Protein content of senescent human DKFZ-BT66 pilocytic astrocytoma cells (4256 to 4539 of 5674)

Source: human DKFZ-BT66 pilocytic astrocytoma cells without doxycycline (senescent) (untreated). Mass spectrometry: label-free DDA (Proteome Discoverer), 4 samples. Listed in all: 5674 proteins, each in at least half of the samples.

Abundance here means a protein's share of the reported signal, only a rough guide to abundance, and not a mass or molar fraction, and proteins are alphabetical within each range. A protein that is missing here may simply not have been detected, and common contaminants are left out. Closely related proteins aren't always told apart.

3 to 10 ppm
{"symbol": "ABHD17C", "description": "Alpha/beta hydrolase domain-containing protein 17C"}
{"symbol": "ACTA1", "description": "Actin, alpha skeletal muscle"}
{"symbol": "ADO", "description": "2-aminoethanethiol dioxygenase"}
{"symbol": "ALG1", "description": "Chitobiosyldiphosphodolichol beta-mannosyltransferase"}
{"symbol": "AMDHD2", "description": "N-acetylglucosamine-6-phosphate deacetylase"}
{"symbol": "ANTXR2", "description": "Anthrax toxin receptor 2"}
{"symbol": "AP1S2", "description": "AP-1 complex subunit sigma-2"}
{"symbol": "AP2S1", "description": "AP-2 complex subunit sigma"}
{"symbol": "APPL1", "description": "DCC-interacting protein 13-alpha"}
{"symbol": "APTX", "description": "Aprataxin"}
{"symbol": "ARFRP1", "description": "ADP-ribosylation factor-related protein 1"}
{"symbol": "ARHGAP12", "description": "Rho GTPase-activating protein 12"}
{"symbol": "ARHGAP22", "description": "Rho GTPase-activating protein 22"}
{"symbol": "ARHGAP24", "description": "Rho GTPase-activating protein 24"}
{"symbol": "ARHGAP5", "description": "Rho GTPase-activating protein 5"}
{"symbol": "ARID2", "description": "AT-rich interactive domain-containing protein 2"}
{"symbol": "ASAP2", "description": "Arf-GAP with SH3 domain, ANK repeat and PH domain-containing protein 2"}
{"symbol": "ATF7", "description": "Cyclic AMP-dependent transcription factor ATF-7"}
{"symbol": "ATG5", "description": "Autophagy protein 5"}
{"symbol": "ATP9A", "description": "Probable phospholipid-transporting ATPase IIA"}
{"symbol": "BAG5", "description": "BAG family molecular chaperone regulator 5"}
{"symbol": "BAZ1A", "description": "Bromodomain adjacent to zinc finger domain protein 1A"}
{"symbol": "BGN", "description": "Biglycan"}
{"symbol": "BLOC1S2", "description": "Biogenesis of lysosome-related organelles complex 1 subunit 2"}
{"symbol": "BNIP3L", "description": "BCL2/adenovirus E1B 19 kDa protein-interacting protein 3-like"}
{"symbol": "BPGM", "description": "Bisphosphoglycerate mutase"}
{"symbol": "C12orf57", "description": "Protein C10"}
{"symbol": "C1GALT1C1", "description": "C1GALT1-specific chaperone 1"}
{"symbol": "C3orf38", "description": "Uncharacterized protein C3orf38"}
{"symbol": "CALB2", "description": "Calretinin"}
{"symbol": "CASP7", "description": "Caspase-7"}
{"symbol": "CBX6", "description": "Chromobox protein homolog 6"}
{"symbol": "CC2D1A", "description": "Coiled-coil and C2 domain-containing protein 1A"}
{"symbol": "CD274", "description": "Programmed cell death 1 ligand 1"}
{"symbol": "CDC23", "description": "Cell division cycle protein 23 homolog"}
{"symbol": "CDC42EP4", "description": "Cdc42 effector protein 4"}
{"symbol": "CDK17", "description": "Cyclin-dependent kinase 17"}
{"symbol": "CDK20", "description": "Cyclin-dependent kinase 20"}
{"symbol": "CFB", "description": "Complement factor B"}
{"symbol": "CHD3", "description": "Chromodomain-helicase-DNA-binding protein 3"}
{"symbol": "CMTR1", "description": "Cap-specific mRNA (nucleoside-2'-O-)-methyltransferase 1"}
{"symbol": "CNOT11", "description": "CCR4-NOT transcription complex subunit 11"}
{"symbol": "COG5", "description": "Conserved oligomeric Golgi complex subunit 5"}
{"symbol": "COMMD10", "description": "COMM domain-containing protein 10"}
{"symbol": "COMMD2", "description": "COMM domain-containing protein 2"}
{"symbol": "COQ3", "description": "Ubiquinone biosynthesis O-methyltransferase, mitochondrial"}
{"symbol": "COX15", "description": "Heme A synthase COX15"}
{"symbol": "CPEB4", "description": "Cytoplasmic polyadenylation element-binding protein 4"}
{"symbol": "CRNKL1", "description": "Crooked neck-like protein 1"}
{"symbol": "CRYZL1", "description": "Quinone oxidoreductase-like protein 1"}
{"symbol": "CTNNA2", "description": "Catenin alpha-2"}
{"symbol": "CTPS2", "description": "CTP synthase 2"}
{"symbol": "CTSK", "description": "Cathepsin K"}
{"symbol": "CWC22", "description": "Pre-mRNA-splicing factor CWC22 homolog"}
{"symbol": "DCAF8", "description": "DDB1- and CUL4-associated factor 8"}
{"symbol": "DCP1A", "description": "mRNA-decapping enzyme 1A"}
{"symbol": "DCP1B", "description": "mRNA-decapping enzyme 1B"}
{"symbol": "DCTN5", "description": "Dynactin subunit 5"}
{"symbol": "DDR1", "description": "Epithelial discoidin domain-containing receptor 1"}
{"symbol": "DDX10", "description": "Probable ATP-dependent RNA helicase DDX10"}
{"symbol": "DDX19B", "description": "ATP-dependent RNA helicase DDX19B"}
{"symbol": "DES", "description": "Desmin"}
{"symbol": "DGUOK", "description": "Deoxyguanosine kinase, mitochondrial"}
{"symbol": "DHFR", "description": "Dihydrofolate reductase"}
{"symbol": "DHRS3", "description": "Short-chain dehydrogenase/reductase 3"}
{"symbol": "DHX57", "description": "Putative ATP-dependent RNA helicase DHX57"}
{"symbol": "DHX8", "description": "ATP-dependent RNA helicase DHX8"}
{"symbol": "DICER1", "description": "Endoribonuclease Dicer"}
{"symbol": "DNAAF10", "description": "Dynein axonemal assembly factor 10"}
{"symbol": "DNASE1L1", "description": "Deoxyribonuclease-1-like 1"}
{"symbol": "DNM3", "description": "Dynamin-3"}
{"symbol": "DPY30", "description": "Protein dpy-30 homolog"}
{"symbol": "DYSF", "description": "Dysferlin"}
{"symbol": "EHMT1", "description": "Histone-lysine N-methyltransferase EHMT1"}
{"symbol": "EIF1B", "description": "Eukaryotic translation initiation factor 1b"}
{"symbol": "EIF2D", "description": "Eukaryotic translation initiation factor 2D"}
{"symbol": "ELP6", "description": "Elongator complex protein 6"}
{"symbol": "ENPP4", "description": "Bis(5'-adenosyl)-triphosphatase ENPP4"}
{"symbol": "ERI1", "description": "3'-5' exoribonuclease 1"}
{"symbol": "ERRFI1", "description": "ERBB receptor feedback inhibitor 1"}
{"symbol": "EXD2", "description": "Exonuclease 3'-5' domain-containing protein 2"}
{"symbol": "FADS1", "description": "Acyl-CoA (8-3)-desaturase"}
{"symbol": "FADS3", "description": "Fatty acid desaturase 3"}
{"symbol": "FAM169A", "description": "Soluble lamin-associated protein of 75 kDa"}
{"symbol": "FCGRT", "description": "IgG receptor FcRn large subunit p51"}
{"symbol": "FGF1", "description": "Fibroblast growth factor 1"}
{"symbol": "FHIP2A", "description": "FHF complex subunit HOOK interacting protein 2A"}
{"symbol": "FIBP", "description": "Acidic fibroblast growth factor intracellular-binding protein"}
{"symbol": "FNTB", "description": "Protein farnesyltransferase subunit beta"}
{"symbol": "FRMD6", "description": "FERM domain-containing protein 6"}
{"symbol": "FSIP2", "description": "Fibrous sheath-interacting protein 2"}
{"symbol": "FYN", "description": "Tyrosine-protein kinase Fyn"}
{"symbol": "GLCE", "description": "D-glucuronyl C5-epimerase"}
{"symbol": "GORASP1", "description": "Golgi reassembly-stacking protein 1"}
{"symbol": "GPN1", "description": "GPN-loop GTPase 1"}
{"symbol": "GPT2", "description": "Alanine aminotransferase 2"}
{"symbol": "GTF2E2", "description": "Transcription initiation factor IIE subunit beta"}
{"symbol": "GTF2H1", "description": "General transcription factor IIH subunit 1"}
{"symbol": "GTPBP6", "description": "Putative GTP-binding protein 6"}
{"symbol": "HINT3", "description": "Adenosine 5'-monophosphoramidase HINT3"}
{"symbol": "HRAS", "description": "GTPase HRas"}
{"symbol": "HS1BP3", "description": "HCLS1-binding protein 3"}
{"symbol": "IDUA", "description": "Alpha-L-iduronidase"}
{"symbol": "IFI44L", "description": "Interferon-induced protein 44-like"}
{"symbol": "IGBP1", "description": "Immunoglobulin-binding protein 1"}
{"symbol": "IGSF8", "description": "Immunoglobulin superfamily member 8"}
{"symbol": "IL1RAP", "description": "Interleukin-1 receptor accessory protein"}
{"symbol": "INPP5K", "description": "Inositol polyphosphate 5-phosphatase K"}
{"symbol": "INPPL1", "description": "Phosphatidylinositol 3,4,5-trisphosphate 5-phosphatase 2"}
{"symbol": "INTS14", "description": "Integrator complex subunit 14"}
{"symbol": "INTS4", "description": "Integrator complex subunit 4"}
{"symbol": "KDELR1", "description": "ER lumen protein-retaining receptor 1"}
{"symbol": "KEAP1", "description": "Kelch-like ECH-associated protein 1"}
{"symbol": "KIAA1549L", "description": "UPF0606 protein KIAA1549L"}
{"symbol": "KIF11", "description": "Kinesin-like protein KIF11"}
{"symbol": "KRT7", "description": "Keratin, type II cytoskeletal 7"}
{"symbol": "LDAH", "description": "Lipid droplet-associated hydrolase"}
{"symbol": "LETMD1", "description": "LETM1 domain-containing protein 1"}
{"symbol": "LIPA", "description": "Lysosomal acid lipase/cholesteryl ester hydrolase"}
{"symbol": "LPCAT3", "description": "Lysophospholipid acyltransferase 5"}
{"symbol": "LRRN4CL", "description": "LRRN4 C-terminal-like protein"}
{"symbol": "LSM1", "description": "U6 snRNA-associated Sm-like protein LSm1"}
{"symbol": "MAN2A2", "description": "Alpha-mannosidase 2x"}
{"symbol": "MAOA", "description": "Amine oxidase [flavin-containing] A"}
{"symbol": "MAP2K4", "description": "Dual specificity mitogen-activated protein kinase kinase 4"}
{"symbol": "MED12", "description": "Mediator of RNA polymerase II transcription subunit 12"}
{"symbol": "MED19", "description": "Mediator of RNA polymerase II transcription subunit 19"}
{"symbol": "MED23", "description": "Mediator of RNA polymerase II transcription subunit 23"}
{"symbol": "MED24", "description": "Mediator of RNA polymerase II transcription subunit 24"}
{"symbol": "MED27", "description": "Mediator of RNA polymerase II transcription subunit 27"}
{"symbol": "MED28", "description": "Mediator of RNA polymerase II transcription subunit 28"}
{"symbol": "MEST", "description": "Mesoderm-specific transcript homolog protein"}
{"symbol": "METTL14", "description": "N(6)-adenosine-methyltransferase non-catalytic subunit METTL14"}
{"symbol": "MGAT4B", "description": "Alpha-1,3-mannosyl-glycoprotein 4-beta-N-acetylglucosaminyltransferase B"}
{"symbol": "MIA2", "description": "Melanoma inhibitory activity protein 2"}
{"symbol": "MICAL1", "description": "[F-actin]-monooxygenase MICAL1"}
{"symbol": "MICAL2", "description": "[F-actin]-monooxygenase MICAL2"}
{"symbol": "MICU1", "description": "Calcium uptake protein 1, mitochondrial"}
{"symbol": "MIDEAS", "description": "Mitotic deacetylase-associated SANT domain protein"}
{"symbol": "MIS12", "description": "Protein MIS12 homolog"}
{"symbol": "MLYCD", "description": "Malonyl-CoA decarboxylase, mitochondrial"}
{"symbol": "MRGBP", "description": "MRG/MORF4L-binding protein"}
{"symbol": "MRM3", "description": "rRNA methyltransferase 3, mitochondrial"}
{"symbol": "MRPL33", "description": "Large ribosomal subunit protein bL33m"}
{"symbol": "MRPS18A", "description": "Large ribosomal subunit protein mL66"}
{"symbol": "MRPS21", "description": "Small ribosomal subunit protein bS21m"}
{"symbol": "MSTO1", "description": "Protein misato homolog 1"}
{"symbol": "MT-ND5", "description": "NADH-ubiquinone oxidoreductase chain 5"}
{"symbol": "MTA3", "description": "Metastasis-associated protein MTA3"}
{"symbol": "MTMR2", "description": "Phosphatidylinositol-3,5-bisphosphate 3-phosphatase MTMR2"}
{"symbol": "MTX3", "description": "Metaxin-3"}
{"symbol": "MVD", "description": "Diphosphomevalonate decarboxylase"}
{"symbol": "MYD88", "description": "Myeloid differentiation primary response protein MyD88"}
{"symbol": "NCAPH", "description": "Condensin complex subunit 2"}
{"symbol": "NDC1", "description": "Nucleoporin NDC1"}
{"symbol": "NF2", "description": "Merlin"}
{"symbol": "NFYB", "description": "Nuclear transcription factor Y subunit beta"}
{"symbol": "NMD3", "description": "60S ribosomal export protein NMD3"}
{"symbol": "NOL7", "description": "U3 small nucleolar RNA-associated protein NOL7"}
{"symbol": "NT5C3A", "description": "Cytosolic 5'-nucleotidase 3A"}
{"symbol": "OGFRL1", "description": "Opioid growth factor receptor-like protein 1"}
{"symbol": "OTUD6B", "description": "Deubiquitinase OTUD6B"}
{"symbol": "P2RX4", "description": "P2X purinoceptor 4"}
{"symbol": "P3H2", "description": "Prolyl 3-hydroxylase 2"}
{"symbol": "PAK1IP1", "description": "p21-activated protein kinase-interacting protein 1"}
{"symbol": "PARD3", "description": "Partitioning defective 3 homolog"}
{"symbol": "PCID2", "description": "PCI domain-containing protein 2"}
{"symbol": "PEAK1", "description": "Inactive tyrosine-protein kinase PEAK1"}
{"symbol": "PEDS1", "description": "Plasmanylethanolamine desaturase 1"}
{"symbol": "PEX1", "description": "Peroxisomal ATPase PEX1"}
{"symbol": "PIP4K2B", "description": "Phosphatidylinositol 5-phosphate 4-kinase type-2 beta"}
{"symbol": "PIP4P1", "description": "Type 1 phosphatidylinositol 4,5-bisphosphate 4-phosphatase"}
{"symbol": "PITHD1", "description": "PITH domain-containing protein 1"}
{"symbol": "PITPNM1", "description": "Membrane-associated phosphatidylinositol transfer protein 1"}
{"symbol": "PLPP3", "description": "Phospholipid phosphatase 3"}
{"symbol": "PLXDC2", "description": "Plexin domain-containing protein 2"}
{"symbol": "PLXNA2", "description": "Plexin-A2"}
{"symbol": "POLA2", "description": "DNA polymerase alpha subunit B"}
{"symbol": "POLR1B", "description": "DNA-directed RNA polymerase I subunit RPA2"}
{"symbol": "PPFIA4", "description": "Liprin-alpha-4"}
{"symbol": "PPFIBP2", "description": "Liprin-beta-2"}
{"symbol": "PPP2R5E", "description": "Serine/threonine-protein phosphatase 2A 56 kDa regulatory subunit epsilon isoform"}
{"symbol": "PPTC7", "description": "Protein phosphatase PTC7 homolog"}
{"symbol": "PRKAB2", "description": "5'-AMP-activated protein kinase subunit beta-2"}
{"symbol": "PRKACB", "description": "cAMP-dependent protein kinase catalytic subunit beta"}
{"symbol": "PSMG3", "description": "Proteasome assembly chaperone 3"}
{"symbol": "PSMG4", "description": "Proteasome assembly chaperone 4"}
{"symbol": "PTPN9", "description": "Tyrosine-protein phosphatase non-receptor type 9"}
{"symbol": "PTPRS", "description": "Receptor-type tyrosine-protein phosphatase S"}
{"symbol": "PWWP2A", "description": "PWWP domain-containing protein 2A"}
{"symbol": "Q6ZSR9", "description": "Uncharacterized protein FLJ45252"}
{"symbol": "QTRT1", "description": "Queuine tRNA-ribosyltransferase catalytic subunit 1"}
{"symbol": "RAB4A", "description": "Ras-related protein Rab-4A"}
{"symbol": "RALGAPA1", "description": "Ral GTPase-activating protein subunit alpha-1"}
{"symbol": "RASSF8", "description": "Ras association domain-containing protein 8"}
{"symbol": "RBBP9", "description": "Serine hydrolase RBBP9"}
{"symbol": "RBM27", "description": "RNA-binding protein 27"}
{"symbol": "RCC1L", "description": "RCC1-like G exchanging factor-like protein"}
{"symbol": "RELB", "description": "Transcription factor RelB"}
{"symbol": "RELL1", "description": "RELT-like protein 1"}
{"symbol": "RERE", "description": "Arginine-glutamic acid dipeptide repeats protein"}
{"symbol": "RHBDD2", "description": "Rhomboid domain-containing protein 2"}
{"symbol": "RHOB", "description": "Rho-related GTP-binding protein RhoB"}
{"symbol": "RIMOC1", "description": "RAB7A-interacting MON1-CCZ1 complex subunit 1"}
{"symbol": "RIOK2", "description": "Serine/threonine-protein kinase RIO2"}
{"symbol": "RIPK2", "description": "Receptor-interacting serine/threonine-protein kinase 2"}
{"symbol": "RNF214", "description": "RING finger protein 214"}
{"symbol": "RNF7", "description": "RING-box protein 2"}
{"symbol": "RPE", "description": "Ribulose-phosphate 3-epimerase"}
{"symbol": "RPP40", "description": "Ribonuclease P protein subunit p40"}
{"symbol": "RPS6KA1", "description": "Ribosomal protein S6 kinase alpha-1"}
{"symbol": "RSPRY1", "description": "RING finger and SPRY domain-containing protein 1"}
{"symbol": "RTN4IP1", "description": "NAD(P)H oxidoreductase RTN4IP1, mitochondrial"}
{"symbol": "RUSF1", "description": "RUS family member 1"}
{"symbol": "RYBP", "description": "RING1 and YY1-binding protein"}
{"symbol": "SAMD4B", "description": "Protein Smaug homolog 2"}
{"symbol": "SAP30", "description": "Histone deacetylase complex subunit SAP30"}
{"symbol": "SCAP", "description": "Sterol regulatory element-binding protein cleavage-activating protein"}
{"symbol": "SCPEP1", "description": "Retinoid-inducible serine carboxypeptidase"}
{"symbol": "SCUBE3", "description": "Signal peptide, CUB and EGF-like domain-containing protein 3"}
{"symbol": "SDSL", "description": "Serine dehydratase-like"}
{"symbol": "SHPK", "description": "Sedoheptulokinase"}
{"symbol": "SLC16A2", "description": "Monocarboxylate transporter 8"}
{"symbol": "SLC17A5", "description": "Sialin"}
{"symbol": "SLC25A19", "description": "Mitochondrial thiamine pyrophosphate carrier"}
{"symbol": "SLC25A32", "description": "Solute carrier family 25 member 32"}
{"symbol": "SLC2A3", "description": "Solute carrier family 2, facilitated glucose transporter member 3"}
{"symbol": "SLC30A6", "description": "Zinc transporter 6"}
{"symbol": "SLC30A9", "description": "Proton-coupled zinc antiporter SLC30A9, mitochondrial"}
{"symbol": "SLC66A2", "description": "Solute carrier family 66 member 2"}
{"symbol": "SMARCAD1", "description": "SWI/SNF-related matrix-associated actin-dependent regulator of chromatin subfamily A containing DEAD/H box 1"}
{"symbol": "SMTN", "description": "Smoothelin"}
{"symbol": "SPINDOC", "description": "Spindlin interactor and repressor of chromatin-binding protein"}
{"symbol": "SRC", "description": "Proto-oncogene tyrosine-protein kinase Src"}
{"symbol": "SRGAP2", "description": "SLIT-ROBO Rho GTPase-activating protein 2"}
{"symbol": "SSU72", "description": "RNA polymerase II subunit A C-terminal domain phosphatase SSU72"}
{"symbol": "STAMBP", "description": "STAM-binding protein"}
{"symbol": "STARD3NL", "description": "STARD3 N-terminal-like protein"}
{"symbol": "STK25", "description": "Serine/threonine-protein kinase 25"}
{"symbol": "STK4", "description": "Serine/threonine-protein kinase 4"}
{"symbol": "SUPT4H1", "description": "Transcription elongation factor SPT4"}
{"symbol": "SV2A", "description": "Synaptic vesicle glycoprotein 2A"}
{"symbol": "TAB1", "description": "TGF-beta-activated kinase 1 and MAP3K7-binding protein 1"}
{"symbol": "TAF10", "description": "Transcription initiation factor TFIID subunit 10"}
{"symbol": "TAOK1", "description": "Serine/threonine-protein kinase TAO1"}
{"symbol": "TCF12", "description": "Transcription factor 12"}
{"symbol": "TEAD1", "description": "Transcriptional enhancer factor TEF-1"}
{"symbol": "TENM3", "description": "Teneurin-3"}
{"symbol": "TEX2", "description": "Testis-expressed protein 2"}
{"symbol": "THBS3", "description": "Thrombospondin-3"}
{"symbol": "THNSL1", "description": "Threonine synthase-like 1"}
{"symbol": "THOC7", "description": "THO complex subunit 7"}
{"symbol": "TMED3", "description": "Transmembrane emp24 domain-containing protein 3"}
{"symbol": "TMED8", "description": "Protein TMED8"}
{"symbol": "TRAPPC2L", "description": "Trafficking protein particle complex subunit 2-like protein"}
{"symbol": "TRAPPC6B", "description": "Trafficking protein particle complex subunit 6B"}
{"symbol": "TSPYL1", "description": "Testis-specific Y-encoded-like protein 1"}
{"symbol": "TTC28", "description": "Tetratricopeptide repeat protein 28"}
{"symbol": "TUBAL3", "description": "Tubulin alpha chain-like 3"}
{"symbol": "TXNDC15", "description": "Thioredoxin domain-containing protein 15"}
{"symbol": "TXNL4A", "description": "Thioredoxin-like protein 4A"}
{"symbol": "UAP1L1", "description": "UDP-N-acetylhexosamine pyrophosphorylase-like protein 1"}
{"symbol": "UBE2O", "description": "(E3-independent) E2 ubiquitin-conjugating enzyme"}
{"symbol": "UBE2R2", "description": "Ubiquitin-conjugating enzyme E2 R2"}
{"symbol": "UBL7", "description": "Ubiquitin-like protein 7"}
{"symbol": "UBTD1", "description": "Ubiquitin domain-containing protein 1"}
{"symbol": "UHRF2", "description": "E3 ubiquitin-protein ligase UHRF2"}
{"symbol": "URB1", "description": "Nucleolar pre-ribosomal-associated protein 1"}
{"symbol": "USP48", "description": "Ubiquitin carboxyl-terminal hydrolase 48"}
{"symbol": "UTP14A", "description": "U3 small nucleolar RNA-associated protein 14 homolog A"}
{"symbol": "VNN1", "description": "Pantetheinase"}
{"symbol": "VPS11", "description": "Vacuolar protein sorting-associated protein 11 homolog"}
{"symbol": "VPS33B", "description": "Vacuolar protein sorting-associated protein 33B"}
{"symbol": "VPS39", "description": "Vam6/Vps39-like protein"}
{"symbol": "VPS53", "description": "Vacuolar protein sorting-associated protein 53 homolog"}
{"symbol": "VTI1B", "description": "Vesicle transport through interaction with t-SNAREs homolog 1B"}
{"symbol": "VWA5A", "description": "von Willebrand factor A domain-containing protein 5A"}
{"symbol": "WRAP53", "description": "Telomerase Cajal body protein 1"}
{"symbol": "YBEY", "description": "Endoribonuclease YbeY"}
{"symbol": "ZC3HAV1L", "description": "Zinc finger CCCH-type antiviral protein 1-like"}
{"symbol": "ZNF346", "description": "Zinc finger protein 346"}
{"symbol": "ZNF740", "description": "Zinc finger protein 740"}
{"symbol": "ZNRD2", "description": "Protein ZNRD2"}
{"symbol": "ZRSR2", "description": "U2 small nuclear ribonucleoprotein auxiliary factor 35 kDa subunit-related protein 2"}